**ppiB – Peptidyl-prolyl cis-trans isomerase, Rhizobium favelukesii**

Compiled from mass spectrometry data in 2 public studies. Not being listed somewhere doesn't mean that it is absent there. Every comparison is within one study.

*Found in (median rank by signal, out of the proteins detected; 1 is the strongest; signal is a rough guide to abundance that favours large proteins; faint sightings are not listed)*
* cultured cells  no. 68 of 3300 (1 study)

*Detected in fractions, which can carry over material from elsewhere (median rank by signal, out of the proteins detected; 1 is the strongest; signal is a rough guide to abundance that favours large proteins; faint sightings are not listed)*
* cultured cells, cytosol  no. 77 of 1800 (1 study)
* cultured cells, culture medium  no. 130 of 1000 (1 study)
* cultured cells, membranes  no. 770 of 2800 (1 study)